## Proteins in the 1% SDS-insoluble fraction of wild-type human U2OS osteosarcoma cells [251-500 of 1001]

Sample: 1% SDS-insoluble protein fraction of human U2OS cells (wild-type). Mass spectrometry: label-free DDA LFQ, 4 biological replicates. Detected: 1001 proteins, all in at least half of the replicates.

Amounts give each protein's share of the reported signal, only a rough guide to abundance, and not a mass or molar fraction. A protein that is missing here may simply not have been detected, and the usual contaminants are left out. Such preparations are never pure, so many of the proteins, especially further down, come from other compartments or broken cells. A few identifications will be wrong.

251. Peroxiredoxin-2 (PRDX2)	620 ppm
252. Staphylococcal nuclease domain-containing protein 1 (SND1)	620 ppm
253. Large ribosomal subunit protein eL36 (RPL36)	620 ppm
254. Dynein light chain 1, cytoplasmic (DYNLL1)	620 ppm
255. AP-2 complex subunit beta (AP2B1)	620 ppm
256. Guanine nucleotide-binding protein G(I)/G(S)/G(T) subunit beta-2 (GNB2)	610 ppm
257. Luc7-like protein 3 (LUC7L3)	610 ppm
258. Large ribosomal subunit protein eL27 (RPL27)	610 ppm
259. AP-2 complex subunit alpha-1 (AP2A1)	610 ppm
260. Large ribosomal subunit protein eL21 (RPL21)	610 ppm
261. Catalase (CAT)	610 ppm
262. Valine--tRNA ligase (VARS1)	600 ppm
263. TAR DNA-binding protein 43 (TARDBP)	600 ppm
264. Centrosomal protein of 290 kDa (CEP290)	600 ppm
265. Serine/arginine-rich splicing factor 2 (SRSF2)	590 ppm
266. T-complex protein 1 subunit beta (CCT2)	590 ppm
267. Y-box-binding protein 1 (YBX1)	590 ppm
268. Large ribosomal subunit protein uL2 (RPL8)	590 ppm
269. Sequestosome-1 (SQSTM1)	580 ppm
270. Large ribosomal subunit protein uL11 (RPL12)	580 ppm
271. Thymidylate kinase (DTYMK)	570 ppm
272. ATP-binding cassette sub-family F member 1 (ABCF1)	570 ppm
273. Pyruvate dehydrogenase E1 component subunit alpha, somatic form, mitochondrial (PDHA1)	570 ppm
274. Importin-4 (IPO4)	570 ppm
275. Splicing factor U2AF 35 kDa subunit (U2AF1)	570 ppm
276. Vesicle-fusing ATPase (NSF)	570 ppm
277. Programmed cell death 6-interacting protein (PDCD6IP)	560 ppm
278. Pyruvate dehydrogenase E1 component subunit beta, mitochondrial (PDHB)	560 ppm
279. DNA replication licensing factor MCM4 (MCM4)	560 ppm
280. Large ribosomal subunit protein uL1 (RPL10A)	560 ppm
281. Peptidyl-prolyl cis-trans isomerase FKBP4 (FKBP4)	560 ppm
282. Fatty acid CoA ligase Acsl3 (ACSL3)	560 ppm
283. Zinc-alpha-2-glycoprotein (AZGP1)	560 ppm
284. Arginase-1 (ARG1)	550 ppm
285. Dihydropyrimidinase-related protein 2 (DPYSL2)	550 ppm
286. Prostaglandin E synthase 3 (PTGES3)	540 ppm
287. Thyroid hormone receptor-associated protein 3 (THRAP3)	540 ppm
288. Ubiquitin carboxyl-terminal hydrolase 5 (USP5)	540 ppm
289. EZH inhibitory protein (EZHIP)	530 ppm
290. Ras-related C3 botulinum toxin substrate 1 (RAC1)	530 ppm
291. Afadin- and alpha-actinin-binding protein (SSX2IP)	530 ppm
292. Small nuclear ribonucleoprotein Sm D3 (SNRPD3)	530 ppm
293. Eukaryotic translation initiation factor 4 gamma 2 (EIF4G2)	530 ppm
294. Small ribosomal subunit protein uS2 (RPSA)	530 ppm
295. Ras GTPase-activating-like protein IQGAP1 (IQGAP1)	530 ppm
296. Bleomycin hydrolase (BLMH)	520 ppm
297. Kinesin-1 heavy chain (KIF5B)	520 ppm
298. Large ribosomal subunit protein uL6 (RPL9)	520 ppm
299. Structural maintenance of chromosomes protein 4 (SMC4)	510 ppm
300. 14-3-3 protein zeta/delta (YWHAZ)	510 ppm
301. Arginine and glutamate-rich protein 1 (ARGLU1)	510 ppm
302. Serine/arginine-rich splicing factor 4 (SRSF4)	510 ppm
303. Heterogeneous nuclear ribonucleoprotein U-like protein 1 (HNRNPUL1)	510 ppm
304. RNA-binding protein Raly (RALY)	510 ppm
305. Large ribosomal subunit protein uL13 (RPL13A)	500 ppm
306. High mobility group protein B1 (HMGB1/HMGB1P1)	500 ppm
307. ADP-ribosylation factor-like protein 6-interacting protein 4 (ARL6IP4)	500 ppm
308. Endoplasmic reticulum chaperone BiP (HSPA5)	500 ppm
309. Heterogeneous nuclear ribonucleoprotein D0 (HNRNPD)	500 ppm
310. Small ribosomal subunit protein uS12 (RPS23)	490 ppm
311. Transformer-2 protein homolog beta (TRA2B)	490 ppm
312. Large ribosomal subunit protein uL10 (RPLP0/RPLP0P6)	490 ppm
313. Splicing factor U2AF 65 kDa subunit (U2AF2)	490 ppm
314. Serine/threonine-protein kinase PLK1 (PLK1)	490 ppm
315. Signal recognition particle subunit SRP72 (SRP72)	490 ppm
316. DnaJ homolog subfamily A member 1 (DNAJA1)	490 ppm
317. F-box only protein 50 (NCCRP1)	490 ppm
318. ELAV-like protein 1 (ELAVL1)	490 ppm
319. Arginine--tRNA ligase, cytoplasmic (RARS1)	480 ppm
320. Cold shock domain-containing protein E1 (CSDE1)	480 ppm
321. DNA mismatch repair protein Msh2 (MSH2)	480 ppm
322. Small ribosomal subunit protein uS15 (RPS13)	480 ppm
323. Large ribosomal subunit protein eL33 (RPL35A)	480 ppm
324. Glutamine--tRNA ligase (QARS1)	470 ppm
325. Isocitrate dehydrogenase [NAD] subunit alpha, mitochondrial (IDH3A)	470 ppm
326. Replication factor C subunit 4 (RFC4)	470 ppm
327. Calpain-2 catalytic subunit (CAPN2)	470 ppm
328. DNA mismatch repair protein Msh6 (MSH6)	460 ppm
329. Chloride intracellular channel protein 1 (CLIC1)	460 ppm
330. L-lactate dehydrogenase A chain (LDHA)	450 ppm
331. Transforming protein RhoA (RHOA)	450 ppm
332. Small nuclear ribonucleoprotein-associated protein N (SNRPN/SNRPB)	450 ppm
333. DNA replication licensing factor MCM3 (MCM3)	450 ppm
334. Large ribosomal subunit protein uL18 (RPL5)	450 ppm
335. Replication factor C subunit 2 (RFC2)	450 ppm
336. Tricarboxylate transport protein, mitochondrial (SLC25A1)	450 ppm
337. Glutathione S-transferase P (GSTP1)	440 ppm
338. Tyrosine-protein kinase Yes (YES1)	440 ppm
339. Aldehyde dehydrogenase X, mitochondrial (ALDH1B1)	440 ppm
340. DNA replication licensing factor MCM5 (MCM5)	440 ppm
341. Poly [ADP-ribose] polymerase 1 (PARP1)	440 ppm
342. Protein S100-A10 (S100A10)	440 ppm
343. Large ribosomal subunit protein eL19 (RPL19)	440 ppm
344. Heterogeneous nuclear ribonucleoprotein H2 (HNRNPH2)	430 ppm
345. ATP-dependent RNA helicase DHX15 (DHX15)	430 ppm
346. Nicotinamide N-methyltransferase (NNMT)	430 ppm
347. Aldehyde dehydrogenase, mitochondrial (ALDH2)	430 ppm
348. Heat shock protein 75 kDa, mitochondrial (TRAP1)	430 ppm
349. Spectrin beta chain, non-erythrocytic 1 (SPTBN1)	430 ppm
350. Large ribosomal subunit protein uL23 (RPL23A)	430 ppm
351. Alpha-actinin-4 (ACTN4)	430 ppm
352. Kinesin-like protein KIF2C (KIF2C)	430 ppm
353. Transitional endoplasmic reticulum ATPase (VCP)	420 ppm
354. T-complex protein 1 subunit eta (CCT7)	420 ppm
355. Protein RRP5 homolog (PDCD11)	410 ppm
356. Large ribosomal subunit protein eL28 (RPL28)	410 ppm
357. Keratin, type I cytoskeletal 18 (KRT18)	410 ppm
358. Core histone macro-H2A.1 (MACROH2A1)	410 ppm
359. Galectin-7 (LGALS7)	410 ppm
360. Eukaryotic translation initiation factor 3 subunit B (EIF3B)	400 ppm
361. Alkyldihydroxyacetonephosphate synthase, peroxisomal (AGPS)	400 ppm
362. Serine/arginine-rich splicing factor 10 (SRSF10)	400 ppm
363. Stress-induced-phosphoprotein 1 (STIP1)	400 ppm
364. Polypyrimidine tract-binding protein 1 (PTBP1)	390 ppm
365. Transportin-1 (TNPO1)	390 ppm
366. Pre-mRNA-processing factor 6 (PRPF6)	390 ppm
367. T-complex protein 1 subunit epsilon (CCT5)	390 ppm
368. Large ribosomal subunit protein eL6 (RPL6)	390 ppm
369. TBC1 domain family member 31 (TBC1D31)	380 ppm
370. 28S rRNA (cytosine(4447)-C(5))-methyltransferase (NOP2)	380 ppm
371. ADP-ribosylation factor 1 (ARF1/ARF3)	380 ppm
372. Serine/threonine-protein kinase PRP4 homolog (PRP4K)	380 ppm
373. Peroxiredoxin-5, mitochondrial (PRDX5)	380 ppm
374. Aspartate--tRNA ligase, cytoplasmic (DARS1)	380 ppm
375. Pyrroline-5-carboxylate reductase 1, mitochondrial (PYCR1)	380 ppm
376. Ras-related protein Rab-1A (RAB1A)	380 ppm
377. Small nuclear ribonucleoprotein Sm D2 (SNRPD2)	380 ppm
378. Interleukin enhancer-binding factor 3 (ILF3)	380 ppm
379. Serine/arginine-rich splicing factor 5 (SRSF5)	380 ppm
380. Polyadenylate-binding protein 4 (PABPC4)	370 ppm
381. tRNA methyltransferase 10 homolog C (TRMT10C)	370 ppm
382. Calcium homeostasis endoplasmic reticulum protein (CHERP)	370 ppm
383. DNA replication licensing factor MCM6 (MCM6)	370 ppm
384. Succinate--CoA ligase [ADP/GDP-forming] subunit alpha, mitochondrial (SUCLG1)	370 ppm
385. Transcription intermediary factor 1-beta (TRIM28)	370 ppm
386. Large ribosomal subunit protein eL22 (RPL22)	370 ppm
387. Profilin-1 (PFN1)	370 ppm
388. ATP-dependent 6-phosphofructokinase, liver type (PFKL)	360 ppm
389. Small ribosomal subunit protein eS17 (RPS17)	360 ppm
390. Protein-glutamine gamma-glutamyltransferase 2 (TGM2)	360 ppm
391. Tubulin beta-2B chain (TUBB2B)	360 ppm
392. Non-selective voltage-gated ion channel VDAC2 (VDAC2)	360 ppm
393. Coatomer subunit gamma-1 (COPG1)	350 ppm
394. Cytoplasmic aconitate hydratase (ACO1)	350 ppm
395. Ferritin heavy chain (FTH1)	350 ppm
396. Calreticulin (CALR)	350 ppm
397. RuvB-like 1 (RUVBL1)	350 ppm
398. 26S proteasome regulatory subunit 6B (PSMC4)	350 ppm
399. Collagen alpha-1(I) chain (COL1A1)	350 ppm
400. Kinesin-like protein KIF2A (KIF2A)	350 ppm
401. Ran-specific GTPase-activating protein (RANBP1)	350 ppm
402. 2',3'-cyclic-nucleotide 3'-phosphodiesterase (CNP)	340 ppm
403. Thioredoxin (TXN)	340 ppm
404. T-complex protein 1 subunit zeta (CCT6A)	340 ppm
405. Scaffold protein ILK (ILK)	340 ppm
406. Replication factor C subunit 3 (RFC3)	340 ppm
407. Ras GTPase-activating protein-binding protein 1 (G3BP1)	340 ppm
408. Flavin reductase (NADPH) (BLVRB)	330 ppm
409. Kinetochore protein NDC80 homolog (NDC80)	330 ppm
410. Small ribosomal subunit protein eS19 (RPS19)	330 ppm
411. Medium-chain specific acyl-CoA dehydrogenase, mitochondrial (ACADM)	330 ppm
412. Heat shock 70 kDa protein 4 (HSPA4)	330 ppm
413. Fructose-bisphosphate aldolase A (ALDOA)	330 ppm
414. Small ribosomal subunit protein eS26 (RPS26/RPS26P11)	330 ppm
415. Moesin (MSN)	320 ppm
416. Tax1-binding protein 1 (TAX1BP1)	320 ppm
417. Integrin alpha-V (ITGAV)	320 ppm
418. Double-stranded RNA-specific adenosine deaminase (ADAR)	320 ppm
419. Eukaryotic initiation factor 4A-III (EIF4A3)	320 ppm
420. RNA-binding protein with serine-rich domain 1 (RNPS1)	320 ppm
421. Centrosomal protein of 72 kDa (CEP72)	320 ppm
422. ATP-dependent RNA helicase DDX1 (DDX1)	320 ppm
423. Extended synaptotagmin-1 (ESYT1)	320 ppm
424. Isoleucine--tRNA ligase, cytoplasmic (IARS1)	310 ppm
425. Small ribosomal subunit protein eS25 (RPS25)	310 ppm
426. ATP-citrate synthase (ACLY)	310 ppm
427. FACT complex subunit SSRP1 (SSRP1)	310 ppm
428. Pancreatic adenocarcinoma up-regulated factor (ZG16B)	310 ppm
429. Palladin (PALLD)	310 ppm
430. Protein phosphatase methylesterase 1 (PPME1)	310 ppm
431. Insulin-like growth factor 2 mRNA-binding protein 2 (IGF2BP2)	310 ppm
432. Pre-mRNA-processing factor 19 (PRPF19)	310 ppm
433. NHP2-like protein 1 (SNU13)	310 ppm
434. Isochorismatase domain-containing protein 1 (ISOC1)	300 ppm
435. L-lactate dehydrogenase B chain (LDHB)	300 ppm
436. Peptidyl-prolyl cis-trans isomerase G (PPIG)	300 ppm
437. ADP-ribosylation factor 4 (ARF4)	300 ppm
438. Replication factor C subunit 5 (RFC5)	300 ppm
439. Structural maintenance of chromosomes protein 2 (SMC2)	300 ppm
440. Glutamine--fructose-6-phosphate aminotransferase [isomerizing] 1 (GFPT1)	300 ppm
441. KH domain-containing, RNA-binding, signal transduction-associated protein 1 (KHDRBS1)	300 ppm
442. Triosephosphate isomerase (TPI1)	300 ppm
443. Protein POF1B (POF1B)	300 ppm
444. Latent-transforming growth factor beta-binding protein 1 (LTBP1)	300 ppm
445. 26S proteasome regulatory subunit 8 (PSMC5)	300 ppm
446. Exportin-1 (XPO1)	290 ppm
447. Eukaryotic translation initiation factor 3 subunit E (EIF3E)	290 ppm
448. Large ribosomal subunit protein eL29 (RPL29)	290 ppm
449. Retinitis pigmentosa 9 protein (RP9)	290 ppm
450. 26S proteasome non-ATPase regulatory subunit 12 (PSMD12)	290 ppm
451. Centrosomal protein of 120 kDa (CEP120)	290 ppm
452. Extracellular matrix protein 1 (ECM1)	280 ppm
453. Nucleolar transcription factor 1 (UBTF)	280 ppm
454. Thymidine kinase, cytosolic (TK1)	280 ppm
455. E3 SUMO-protein ligase RanBP2 (RANBP2)	280 ppm
456. Calcyclin-binding protein (CACYBP)	280 ppm
457. DnaJ homolog subfamily C member 7 (DNAJC7)	280 ppm
458. UDP-glucose 6-dehydrogenase (UGDH)	280 ppm
459. ATP-dependent clpX-like chaperone, mitochondrial (CLPX)	280 ppm
460. DNA replication licensing factor MCM2 (MCM2)	280 ppm
461. Serine/threonine-protein phosphatase 2A 65 kDa regulatory subunit A alpha isoform (PPP2R1A)	280 ppm
462. Apoptotic chromatin condensation inducer in the nucleus (ACIN1)	280 ppm
463. Calpain-1 catalytic subunit (CAPN1)	280 ppm
464. Ubiquitin carboxyl-terminal hydrolase 14 (USP14)	270 ppm
465. Thiosulfate sulfurtransferase (TST)	270 ppm
466. Cell cycle and apoptosis regulator protein 2 (CCAR2)	270 ppm
467. Structural maintenance of chromosomes flexible hinge domain-containing protein 1 (SMCHD1)	270 ppm
468. Peptidyl-prolyl cis-trans isomerase B (PPIB)	270 ppm
469. Interleukin enhancer-binding factor 2 (ILF2)	260 ppm
470. Splicing regulatory glutamine/lysine-rich protein 1 (SREK1)	260 ppm
471. U5 small nuclear ribonucleoprotein 200 kDa helicase (SNRNP200)	260 ppm
472. S-adenosylhomocysteine hydrolase-like protein 1 (AHCYL1/AHCYL2)	260 ppm
473. Protein arginine N-methyltransferase 1 (PRMT1)	260 ppm
474. Phosphoglycerate kinase 1 (PGK1)	260 ppm
475. Nucleosome assembly protein 1-like 1 (NAP1L1)	260 ppm
476. Tropomyosin alpha-1 chain (TPM1)	260 ppm
477. Ran GTPase-activating protein 1 (RANGAP1)	260 ppm
478. Mitochondrial inner membrane m-AAA protease component AFG3L2 (AFG3L2)	250 ppm
479. Nucleolar protein 58 (NOP58)	250 ppm
480. Protein CIP2A (CIP2A)	250 ppm
481. Transferrin receptor protein 1 (TFRC)	250 ppm
482. Protein transport protein Sec31A (SEC31A)	250 ppm
483. AP-2 complex subunit mu (AP2M1)	250 ppm
484. Mitotic checkpoint protein BUB3 (BUB3)	250 ppm
485. FACT complex subunit SPT16 (SUPT16H)	250 ppm
486. G-rich sequence factor 1 (GRSF1)	240 ppm
487. Guanine nucleotide-binding protein G(i) subunit alpha-3 (GNAI3)	240 ppm
488. Transforming growth factor beta-2 proprotein (TGFB2)	240 ppm
489. Protein disulfide-isomerase A3 (PDIA3)	240 ppm
490. Heterogeneous nuclear ribonucleoprotein A0 (HNRNPA0)	240 ppm
491. Septin-9 (SEPTIN9)	240 ppm
492. Nuclear receptor coactivator 4 (NCOA4)	240 ppm
493. Importin-7 (IPO7)	240 ppm
494. Thy-1 membrane glycoprotein (THY1)	240 ppm
495. Drebrin (DBN1)	230 ppm
496. RNA-binding protein EWS (EWSR1)	230 ppm
497. Serrate RNA effector molecule homolog (SRRT)	230 ppm
498. Small ribosomal subunit protein uS13 (RPS18)	230 ppm
499. 26S proteasome regulatory subunit 4 (PSMC1)	230 ppm
500. Leucine--tRNA ligase, cytoplasmic (LARS1)	230 ppm